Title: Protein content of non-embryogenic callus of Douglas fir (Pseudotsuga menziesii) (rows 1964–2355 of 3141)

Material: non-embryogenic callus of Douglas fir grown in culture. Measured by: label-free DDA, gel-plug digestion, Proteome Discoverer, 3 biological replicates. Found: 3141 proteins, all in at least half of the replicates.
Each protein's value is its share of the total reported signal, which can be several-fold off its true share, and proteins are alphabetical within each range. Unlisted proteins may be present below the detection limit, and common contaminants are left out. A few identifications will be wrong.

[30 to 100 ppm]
Gene or accession,Protein name
PSME_00000020-RA,NAD(P)-binding Rossmann-fold superfamily protein isoform 1
PSME_00000130-RA,"indole-3-glycerol phosphate synthase, chloroplastic-like"
PSME_00000131-RA,"ATP-dependent Clp protease ATP-binding subunit clpA homolog CD4B, chloroplastic"
PSME_00000148-RA,aldo-keto reductase family 4 member C9
PSME_00000241-RA,translation initiation factor eIF-2B subunit beta isoform X2
PSME_00000267-RA,xylose isomerase
PSME_00000323-RA,
PSME_00000597-RA,molybdopterin biosynthesis protein CNX1
PSME_00000641-RA,Uncharacterized protein L484_007981
PSME_00000652-RA,alpha/beta fold hydrolase
PSME_00000876-RA,Hematological and neurological expressed 1-like protein
PSME_00000912-RA,"2-oxoisovalerate dehydrogenase subunit beta 1, mitochondrial isoform X1"
PSME_00001066-RA,protein transport protein SEC23
PSME_00001071-RA,alcohol dehydrogenase 1
PSME_00001141-RA,cystatin-1 isoform X1
PSME_00001370-RA,"thioredoxin-like protein AAED1, chloroplastic isoform X1"
PSME_00001508-RA,uninformative
PSME_00001519-RA,beta-glucosidase 24-like
PSME_00001542-RA,ADP-glucose phosphorylase
PSME_00001581-RA,V-type proton ATPase subunit H
PSME_00001780-RA,high mobility group B protein 1-like
PSME_00001833-RA,Rab2/RabB-family small GTPase
PSME_00001855-RA,"ribonucleoprotein, chloroplast, putative"
PSME_00001906-RA,2-oxoacid-dependent dioxygenase
PSME_00001960-RA,CTP synthase-like isoform X2
PSME_00002291-RA,60S ribosomal protein L27a-3
PSME_00002298-RA,GDSL esterase/lipase CPRD49
PSME_00002437-RA,protein decapping 5 isoform X1
PSME_00002449-RA,60S ribosomal protein L7-2
PSME_00002578-RA,protein transport protein Sec24-like At3g07100
PSME_00002594-RA,"3-methyl-2-oxobutanoate hydroxymethyltransferase 1, mitochondrial-like"
PSME_00002680-RA,hydroquinone glucosyltransferase-like
PSME_00002720-RA,40S ribosomal protein S14
PSME_00003150-RA,60S ribosomal protein L4
PSME_00003185-RA,WPP domain-interacting protein 2
PSME_00003364-RA,enhancer of mRNA-decapping protein 4
PSME_00003381-RA,senescence/dehydration-associated protein
PSME_00003541-RA,lipase-like PAD4
PSME_00003544-RA,lipase-like PAD4
PSME_00003741-RA,mitochondrial outer membrane import complex protein METAXIN
PSME_00003809-RA,Maf protein-like protein
PSME_00003906-RA,"D-glycerate 3-kinase, chloroplastic"
PSME_00003972-RA,ABC transporter F family member 3
PSME_00004056-RA,polypyrimidine tract-binding protein homolog 3 isoform X1
PSME_00004073-RA,Trypsin family protein
PSME_00004199-RA,calcium-dependent protein kinase 1-like
PSME_00004553-RA,polyadenylate-binding protein-interacting protein 12-like
PSME_00005016-RA,"pyruvate dehydrogenase (acetyl-transferring) kinase, mitochondrial"
PSME_00005341-RA,chaperone protein ClpB1
PSME_00005373-RA,endophilin-A1
PSME_00005401-RA,glutamine--tRNA ligase
PSME_00005538-RA,histone H2AX-like
PSME_00005603-RA,Asparagine synthetase 3 isoform 3
PSME_00005643-RA,probable phospholipid hydroperoxide glutathione peroxidase
PSME_00005832-RA,NADP-dependent malic enzyme isoform X1
PSME_00006022-RA,"uncharacterized methyltransferase At2g41040, chloroplastic"
PSME_00006131-RA,V(D)J recombination-activating protein 2 isoform 3
PSME_00006693-RA,"putative transferase CAF17 homolog, mitochondrial isoform X1"
PSME_00006764-RA,short-chain dehydrogenase reductase 2a-like
PSME_00007060-RA,
PSME_00007098-RA,uninformative
PSME_00007110-RA,probable LRR receptor-like serine/threonine-protein kinase At1g56140
PSME_00007262-RA,bilirubin oxidase-like
PSME_00007659-RA,ER membrane protein complex subunit 7 homolog isoform X2
PSME_00007695-RA,"phospho-2-dehydro-3-deoxyheptonate aldolase 2, chloroplastic"
PSME_00007699-RA,peroxidase 16-like
PSME_00007711-RA,regulator of nonsense transcripts 1 homolog
PSME_00007812-RA,eukaryotic translation initiation factor 3 subunit C
PSME_00007952-RA,"hydrolase, hydrolyzing O-glycosyl compounds, putative"
PSME_00007961-RA,anther-specific proline-rich protein APG-like
PSME_00008217-RA,50S ribosomal protein L21
PSME_00008229-RA,chaperone protein dnaJ 15-like isoform X2
PSME_00008299-RA,aldehyde dehydrogenase family 2 member C4
PSME_00008482-RA,3-oxoacyl-synthase III
PSME_00008761-RA,proline-rich receptor-like protein kinase PERK2
PSME_00008877-RA,(RS)-norcoclaurine 6-O-methyltransferase
PSME_00009589-RA,acyl-CoA-binding domain-containing protein 4-like isoform X2
PSME_00009974-RA,"Cyanate hydratase, putative"
PSME_00010125-RA,phenylalanine ammonia-lyase-like
PSME_00010362-RA,"alpha-glucan water dikinase, chloroplastic"
PSME_00010392-RA,"long chain acyl-CoA synthetase 6, peroxisomal-like"
PSME_00010799-RA,phosducin-like protein 3 isoform X1
PSME_00010872-RA,protease Do-like 9
PSME_00011146-RA,alpha-L-fucosidase 2
PSME_00011217-RA,exosome complex component RRP43-like
PSME_00011426-RA,SUN domain-containing protein 3 isoform X1
PSME_00011482-RA,alpha-amylase-like
PSME_00011543-RA,uninformative
PSME_00011666-RA,Senescence/dehydration-associated protein-related isoform 3
PSME_00011739-RA,"outer envelope protein 64, mitochondrial"
PSME_00011959-RA,ER membrane protein complex subunit 4
PSME_00011968-RA,hemiasterlin resistant protein 1
PSME_00012237-RA,NADPH--cytochrome P450 reductase-like
PSME_00012287-RA,HMG1/2-like protein
PSME_00012477-RA,dihydroflavonol-4-reductase
PSME_00012705-RA,18.1 kDa class I heat shock protein-like
PSME_00012859-RA,DEAD-box ATP-dependent RNA helicase 35
PSME_00013056-RA,cleavage and polyadenylation specificity factor subunit 3-I
PSME_00013307-RA,"translation initiation factor IF-2, chloroplastic-like"
PSME_00013615-RA,Endoplasmic reticulum vesicle transporter protein isoform 1
PSME_00013870-RA,"probable hydroxyacylglutathione hydrolase 2, chloroplast-like"
PSME_00013895-RA,"translation factor GUF1 homolog, mitochondrial"
PSME_00014093-RA,alpha-galactosidase isoform X1
PSME_00014172-RA,neutral alpha-glucosidase C isoform X2
PSME_00014205-RA,"branched-chain amino acid aminotransferase, putative"
PSME_00014522-RA,glutathione S-transferase U17-like isoform X2
PSME_00014533-RA,GDSL esterase/lipase At4g01130-like
PSME_00014836-RA,UDP-glycosyltransferase 86A1-like
PSME_00014859-RA,gamma-glutamyltranspeptidase 3 isoform X2
PSME_00014988-RA,UDP-glycosyltransferase 86A1
PSME_00015034-RA,UDP-sugar pyrophosphorylase
PSME_00015524-RA,RNA-binding family protein
PSME_00015539-RA,"probable N-acetyl-gamma-glutamyl-phosphate reductase, chloroplastic"
PSME_00015567-RA,acid phosphatase survival protein SurE
PSME_00015855-RA,probable histone H2A.2 isoform X2
PSME_00015864-RA,YTH domain-containing family protein 1 isoform X1
PSME_00016131-RA,probable rhamnose biosynthetic enzyme 1
PSME_00016192-RA,"DNA-damage-repair/toleration protein DRT111, chloroplastic"
PSME_00016514-RA,DNA replication licensing factor MCM5
PSME_00016664-RA,WD repeat-containing protein 48
PSME_00016820-RA,"AMP-activated kinase, gamma regulatory subunit, putative"
PSME_00017046-RA,"heat shock 70 kDa protein, mitochondrial"
PSME_00017062-RA,
PSME_00017171-RA,NAD(P)-linked oxidoreductase superfamily protein
PSME_00017326-RA,"ATP-sulfurylase 3, chloroplastic"
PSME_00018088-RA,general transcription factor IIF subunit 2-like
PSME_00018648-RA,thioredoxin reductase NTRB-like
PSME_00018749-RA,LOW QUALITY PROTEIN: GMP synthase
PSME_00019346-RA,"aconitate hydratase, cytoplasmic"
PSME_00019347-RA,"nucleolar phosphoprotein, putative"
PSME_00019371-RA,"Gibberellin-regulated family protein, putative"
PSME_00019388-RA,nascent polypeptide-associated complex subunit alpha-like protein 1
PSME_00019499-RA,"acetylglutamate kinase, chloroplastic-like"
PSME_00019615-RA,DNA polymerase alpha subunit B
PSME_00019776-RA,aspartic proteinase nepenthesin-1-like
PSME_00019862-RA,vesicle-associated protein 4-1
PSME_00019960-RA,"poly-A binding protein, putative"
PSME_00019978-RA,glutathione S-transferase U17-like
PSME_00019987-RA,zinc finger protein GIS2
PSME_00020014-RA,vacuolar protein sorting-associated protein 20 homolog 2-like
PSME_00020135-RA,"DNA gyrase subunit B, chloroplastic/mitochondrial-like"
PSME_00020187-RA,peroxisomal fatty acid beta-oxidation multifunctional protein AIM1-like
PSME_00020382-RA,"outer envelope pore protein 16, chloroplastic"
PSME_00020747-RA,somatic embryogenesis receptor kinase 1
PSME_00020763-RA,novel plant SNARE 11
PSME_00020973-RA,random slug protein 5-like
PSME_00021323-RA,probable fructokinase-1
PSME_00021882-RA,auxin-induced protein PCNT115-like isoform X1
PSME_00021951-RA,40S ribosomal protein S13
PSME_00022060-RA,UDP-glucuronic acid decarboxylase 6-like
PSME_00022125-RA,12-oxophytodienoate reductase 2-like isoform X1
PSME_00022645-RA,probable polygalacturonase
PSME_00022708-RA,lysosomal Pro-X carboxypeptidase-like
PSME_00022814-RA,"indole-3-glycerol phosphate synthase, chloroplastic"
PSME_00023019-RA,uninformative
PSME_00023140-RA,purple acid phosphatase 23 isoform X2
PSME_00023234-RA,nuclear pore complex protein NUP98A
PSME_00023257-RA,vacuolar protein sorting-associated protein 4-like
PSME_00023313-RA,"copper chaperone for superoxide dismutase, chloroplastic isoform X1"
PSME_00023326-RA,serine carboxypeptidase-like 45
PSME_00023406-RA,protein STRICTOSIDINE SYNTHASE-LIKE 6
PSME_00023538-RA,
PSME_00023723-RA,"1-deoxy-D-xylulose 5-phosphate reductoisomerase, chloroplastic"
PSME_00023822-RA,serine/threonine-protein kinase SAPK1 isoform X2
PSME_00024021-RA,eukaryotic translation initiation factor 3 subunit L-like
PSME_00024263-RA,mucin-19-like isoform X2
PSME_00024357-RA,protein arginine N-methyltransferase PRMT10
PSME_00024955-RA,BURP domain protein precursor
PSME_00024970-RA,calcium-dependent phosphotriesterase superfamily protein
PSME_00025259-RA,tRNA 2'-phosphotransferase 1
PSME_00025338-RA,"threonine dehydratase biosynthetic, chloroplastic"
PSME_00025339-RA,"threonine dehydratase biosynthetic, chloroplastic-like"
PSME_00025480-RA,callose synthase 3
PSME_00025634-RA,DNA ligase 1
PSME_00025786-RA,purple acid phosphatase 22
PSME_00025796-RA,SEC1 family transport protein SLY1
PSME_00025895-RA,probable LRR receptor-like serine/threonine-protein kinase At5g59680
PSME_00025997-RA,peptide methionine sulfoxide reductase B5-like isoform X1
PSME_00026026-RA,glutathione S-transferase U17-like isoform X2
PSME_00026039-RA,ATP-citrate synthase alpha chain protein 2
PSME_00026191-RA,uninformative
PSME_00026541-RA,reticulon-like protein B2
PSME_00026591-RA,not_annotated
PSME_00026618-RA,"6,7-dimethyl-8-ribityllumazine synthase"
PSME_00026704-RA,protein YLS2-like
PSME_00026808-RA,60S ribosomal protein L30-like
PSME_00026925-RA,ubiquitin-conjugating enzyme E2 36-like
PSME_00027005-RA,transmembrane emp24 domain-containing protein p24delta3
PSME_00027127-RA,RNA-binding protein 47-like
PSME_00027585-RA,peroxisomal primary amine oxidase
PSME_00028017-RA,2-alkenal reductase (NADP(+)-dependent)-like
PSME_00028046-RA,NADH dehydrogenase
PSME_00028086-RA,RNA-binding protein 39
PSME_00028297-RA,vacuolar protein sorting-associated protein 26B
PSME_00028418-RA,(R)-mandelonitrile lyase-like isoform X1
PSME_00028556-RA,putative formamidase C869.04 isoform X3
PSME_00028776-RA,
PSME_00028912-RA,serine carboxypeptidase-like 45
PSME_00028954-RA,universal stress protein A-like protein-like
PSME_00029160-RA,eukaryotic translation initiation factor 1A
PSME_00029229-RA,Calcium-binding EF-hand family protein
PSME_00029411-RA,subtilisin-like protease SBT3.5
PSME_00029621-RA,Actin 7 isoform 1
PSME_00029757-RA,GDSL esterase/lipase At4g01130-like
PSME_00029877-RA,alpha carbonic anhydrase 7
PSME_00030070-RA,beta-glucosidase 12-like isoform X2
PSME_00030437-RA,reticuline oxidase
PSME_00030813-RA,nuclear pore complex protein NUP50A
PSME_00030838-RA,probable carboxylesterase 8-like
PSME_00031310-RA,Putative pterin-4-alpha-carbinolamine dehydratase
PSME_00031473-RA,clathrin interactor EPSIN 2 isoform X3
PSME_00031742-RA,COBRA-like protein 7
PSME_00032049-RA,NADH dehydrogenase
PSME_00032151-RA,probable calcium-binding protein CML50
PSME_00032161-RA,rab proteins geranylgeranyltransferase component A 1 isoform X2
PSME_00032181-RA,superoxide dismutase
PSME_00032204-RA,"serine hydroxymethyltransferase 3, chloroplastic-like"
PSME_00032222-RA,"50S ribosomal protein L13, chloroplastic"
PSME_00032232-RA,glutathione-dependent formaldehyde dehydrogenase
PSME_00032339-RA,LOW QUALITY PROTEIN: lysine-specific histone demethylase 1 homolog 3
PSME_00032525-RA,probable histone-arginine methyltransferase 1.3
PSME_00032617-RA,aspartic proteinase nepenthesin-2-like
PSME_00032929-RA,cytosolic Fe-S cluster assembly factor NBP35
PSME_00032957-RA,"ribulose-phosphate 3-epimerase, cytoplasmic isoform"
PSME_00032996-RA,caffeic acid 3-O-methyltransferase
PSME_00033196-RA,"acyl-coenzyme A oxidase 4, peroxisomal"
PSME_00033245-RA,dihydroflavonol-4-reductase
PSME_00033405-RA,glutamate decarboxylase isoform2
PSME_00033524-RA,L-type lectin-domain containing receptor kinase IV.4-like
PSME_00033619-RA,12-oxophytodienoate reductase 2-like isoform X1
PSME_00033805-RA,cyanidin-3-O-glucoside 2-O-glucuronosyltransferase
PSME_00034343-RA,core histone H2A/H2B/H3/H4
PSME_00034625-RA,protein-tyrosine-phosphatase IBR5
PSME_00035259-RA,short-chain dehydrogenase reductase 2a-like
PSME_00035382-RA,"ATP-dependent zinc metalloprotease FTSH 5, mitochondrial"
PSME_00035511-RA,phytochrome B
PSME_00035616-RA,desumoylating isopeptidase 1-like
PSME_00035623-RA,vacuolar protein sorting-associated protein 27 isoform X1
PSME_00035741-RA,Calmodulin-binding protein isoform 1
PSME_00035833-RA,probable carboxylesterase 2
PSME_00035901-RA,glycine-rich cell wall structural protein-like
PSME_00036010-RA,"heme-binding-like protein At3g10130, chloroplastic"
PSME_00036137-RA,PI-PLC X domain-containing protein At5g67130
PSME_00036143-RA,eukaryotic translation initiation factor 2 subunit 3-like
PSME_00036545-RA,rho GDP-dissociation inhibitor 1-like
PSME_00037040-RA,protein MOTHER of FT and TF 1
PSME_00037349-RA,spartin-like
PSME_00037360-RA,60S ribosomal protein L10a-1-like
PSME_00037603-RA,probable ADP-ribosylation factor GTPase-activating protein AGD8
PSME_00037845-RA,leucoanthocyanidin dioxygenase
PSME_00037936-RA,BAG family molecular chaperone regulator 7-like
PSME_00038053-RA,"magnesium-chelatase subunit ChlH, chloroplastic-like"
PSME_00038848-RA,"granule-bound starch synthase 2, chloroplastic/amyloplastic"
PSME_00039273-RA,glutathione S-transferase F10-like
PSME_00039953-RA,GTP binding protein
PSME_00040503-RA,mitochondrial import inner membrane translocase subunit tim54 isoform X2
PSME_00040504-RA,thioredoxin domain-containing protein 9 homolog
PSME_00040673-RA,Uncharacterized protein isoform 1
PSME_00040688-RA,serine/arginine-rich splicing factor RSZ22A-like isoform X1
PSME_00040755-RA,"glyceraldehyde-3-phosphate dehydrogenase B, chloroplastic-like"
PSME_00041154-RA,
PSME_00041217-RA,pumilio homolog 2-like
PSME_00041729-RA,"probable diaminopimelate decarboxylase, chloroplastic"
PSME_00042139-RA,Uncharacterized protein isoform 1
PSME_00042165-RA,
PSME_00042198-RA,protein BOBBER 1
PSME_00042204-RA,ubiquitin-conjugating enzyme E2 4
PSME_00042297-RA,"glutathione s-transferase, putative"
PSME_00042741-RA,RAB GTPase B1C isoform 1
PSME_00043538-RA,Vacuolar protein sorting-associated protein 62
PSME_00043776-RA,heme-binding protein 2
PSME_00043806-RA,"GDP-mannose 3,5-epimerase 2"
PSME_00043872-RA,LOW QUALITY PROTEIN: phospholipase A1-IIdelta
PSME_00044462-RA,CO(2)-response secreted protease
PSME_00044482-RA,Uncharacterized protein isoform 1
PSME_00044558-RA,chromo domain-containing protein LHP1
PSME_00044892-RA,splicing factor 3B subunit 3
PSME_00044973-RA,60S ribosomal protein L6
PSME_00044995-RA,activator of 90 kDa heat shock protein ATPase homolog
PSME_00045097-RA,"glucan endo-1,3-beta-glucosidase 3 isoform X2"
PSME_00045631-RA,NAD(P)-binding Rossmann-fold superfamily protein
PSME_00045638-RA,60S ribosomal protein L13-1
PSME_00045787-RA,mitochondrial carnitine/acylcarnitine carrier-like protein
PSME_00046196-RA,"ADP,ATP carrier protein 2, chloroplastic"
PSME_00046256-RA,primary amine oxidase-like
PSME_00046428-RA,cinnamoyl-CoA reductase 1
PSME_00047111-RA,transcription factor Pur-alpha 1-like isoform X1
PSME_00047503-RA,2-methylene-furan-3-one reductase-like
PSME_00047572-RA,caleosin isoform X1
PSME_00047660-RA,hyoscyamine 6-dioxygenase-like
PSME_00047911-RA,calmodulin
PSME_00048526-RA,ubiquitin-fold modifier-conjugating enzyme 1
PSME_00048529-RA,tubulin alpha chain
PSME_00048577-RA,"Xyloglucan endotransglucosylase/hydrolase protein A precursor, putative"
PSME_00048638-RA,peroxidase 5-like
PSME_00049020-RA,prolyl endopeptidase-like
PSME_00049299-RA,probable peroxidase 61
PSME_00049464-RA,sugar carrier protein C
PSME_00049875-RA,"glucan endo-1,3-beta-glucosidase 13 isoform X1"
PSME_00050089-RA,trans-cinnamate 4-monooxygenase
PSME_00050097-RA,mitogen-activated protein kinase homolog NTF6
PSME_00050167-RA,cytochrome B5 isoform D
PSME_00050402-RA,2-methylene-furan-3-one reductase
PSME_00051512-RA,coatomer subunit alpha-1
PSME_00051599-RA,not_annotated
PSME_00052508-RA,protein PSP2
PSME_00052809-RA,germin-like protein 8-14
PSME_00052854-RA,"elongation factor Tu, chloroplastic-like"
PSME_00053002-RA,not_annotated
PSME_00053340-RA,"alpha,alpha-trehalose-phosphate synthase"
PSME_00053840-RA,60S ribosomal protein L31
PSME_00053956-RA,L-gulonolactone oxidase-like
PSME_00054207-RA,"Late embryogenesis abundant protein-related / LEA protein-related, putative"
PSME_00055291-RA,UDP-glycosyltransferase 74E1
PSME_00055640-RA,protein TORNADO 2
PSME_00055930-RA,"cell division protein FtsZ homolog 2-1, chloroplastic-like isoform X3"
PSME_00056127-RA,acetyl-CoA carboxylase beta subunit (chloroplast)
PSME_00056576-RA,hydroquinone glucosyltransferase-like
PSME_00056584-RA,ataxin-3 homolog isoform X2
PSME_00056585-RA,probable indole-3-acetic acid-amido synthetase GH3.5
PSME_00056852-RA,trafficking protein particle complex subunit 12
PSME_00057169-RA,glyceraldehyde-3-phosphate dehydrogenase B

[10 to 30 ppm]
Gene or accession,Protein
PSME_00000005-RA,"Alpha-crystallin domain 32.1, putative isoform 1"
PSME_00000508-RA,"elongation factor G-2, mitochondrial"
PSME_00000585-RA,delta-1-pyrroline-5-carboxylate synthase
PSME_00001106-RA,subtilisin-like protease
PSME_00001595-RA,acidic leucine-rich nuclear phosphoprotein 32-related protein
PSME_00001707-RA,V-type proton ATPase subunit d2
PSME_00001931-RA,alanine aminotransferase 2
PSME_00001971-RA,"H(\+)-transporting atpase plant/fungi plasma membrane type, putative"
PSME_00002982-RA,Uncharacterized protein L484_022390
PSME_00003701-RA,probable linoleate 9S-lipoxygenase 5 isoform X1
PSME_00004541-RA,"Purple acid phosphatase precursor, putative"
PSME_00004980-RA,stem-specific protein TSJT1-like
PSME_00005399-RA,glutamine--tRNA ligase
PSME_00005904-RA,GRF1-interacting factor 1-like isoform X1
PSME_00006546-RA,dnaJ homolog subfamily C member 16-like isoform X2
PSME_00006759-RA,short-chain dehydrogenase reductase 2a
PSME_00006819-RA,purple acid phosphatase 23
PSME_00008547-RA,LOW QUALITY PROTEIN: anthocyanidin 3-O-glucosyltransferase 2-like
PSME_00008666-RA,peroxidase 72-like
PSME_00009281-RA,"protein translocase subunit SecA, chloroplastic"
PSME_00011738-RA,"outer envelope protein 64, mitochondrial"
PSME_00012513-RA,glutamate decarboxylase 1
PSME_00013780-RA,pto-interacting protein 1
PSME_00014883-RA,YTH domain-containing family protein 2
PSME_00016744-RA,60S ribosomal protein L32-1
PSME_00017177-RA,dynamin-related protein 3A
PSME_00017671-RA,tubulin beta-8 chain
PSME_00018736-RA,peroxisomal (S)-2-hydroxy-acid oxidase GLO1-like
PSME_00019301-RA,DEAD-box ATP-dependent RNA helicase 8
PSME_00019307-RA,serine hydroxymethyltransferase 4
PSME_00019890-RA,"alcohol dehydrogenase, putative"
PSME_00019983-RA,"glucan endo-1,3-beta-glucosidase, acidic isoform-like"
PSME_00020335-RA,syntaxin-22
PSME_00020894-RA,allene oxide synthase
PSME_00021195-RA,E3 ubiquitin-protein ligase UPL4
PSME_00024968-RA,Hematological and neurological expressed 1-like protein
PSME_00025842-RA,"internal alternative NAD(P)H-ubiquinone oxidoreductase A1, mitochondrial-like"
PSME_00025929-RA,peroxidase 5-like
PSME_00026772-RA,
PSME_00028689-RA,TIP41-like protein isoform X1
PSME_00028700-RA,dihydrofolate reductase-like
PSME_00029245-RA,"zeaxanthin epoxidase, chloroplastic-like isoform X1"
PSME_00029710-RA,translocon at the outer membrane of chloroplasts 64
PSME_00030328-RA,annexin D5-like
PSME_00032483-RA,"phosphoglycolate phosphatase 1B, chloroplastic-like"
PSME_00033199-RA,Peroxidase 12
PSME_00033818-RA,monocopper oxidase-like protein SKU5
PSME_00033842-RA,eukaryotic translation initiation factor 3 subunit J-like
PSME_00034275-RA,dnaJ protein P58IPK homolog
PSME_00034630-RA,signal recognition particle subunit SRP72
PSME_00034743-RA,"AP-4 complex subunit mu, partial"
PSME_00036238-RA,aspartic proteinase nepenthesin-2-like
PSME_00036875-RA,AP-1 complex subunit gamma-2
PSME_00037335-RA,protein RALF-like 33
PSME_00038196-RA,fibrous sheath CABYR-binding protein-like isoform X2
PSME_00038947-RA,chalcone--flavonone isomerase isoform X1
PSME_00039652-RA,LOW QUALITY PROTEIN: transcription initiation factor IIF subunit alpha-like
PSME_00040379-RA,leucine-rich repeat receptor-like serine/threonine-protein kinase BAM1
PSME_00040927-RA,CAMP-regulated phosphoprotein 19-related protein isoform 1
PSME_00044712-RA,aarF domain-containing protein kinase 4
PSME_00045839-RA,protein YLS2-like
PSME_00046409-RA,"thioredoxin-like 2, chloroplastic"
PSME_00049036-RA,probable methyltransferase PMT3
PSME_00052481-RA,scopoletin glucosyltransferase
PSME_00052581-RA,TOM1-like protein 2
PSME_00054409-RA,"Eukaryotic aspartyl protease family protein, putative isoform 4, partial"
PSME_00055258-RA,"kinesin light chain, putative"
PSME_00055856-RA,thioredoxin reductase 1
PSME_00056370-RA,esterase/lipase/thioesterase family protein
PSME_00056544-RA,dirigent protein 22-like